## Neurospora crassa nuo-51 – NADH-ubiquinone oxidoreductase 51 kDa subunit, mitochondrial [P24917]

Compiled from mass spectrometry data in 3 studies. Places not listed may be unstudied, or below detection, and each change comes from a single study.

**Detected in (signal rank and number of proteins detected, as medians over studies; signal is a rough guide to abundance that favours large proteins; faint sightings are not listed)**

- conidia	rank 160 of 3600 (1 study)
- mycelium	rank 170 of 3600 (1 study)
- cultured cells	rank 470 of 3200 (2 studies, 370 to 570)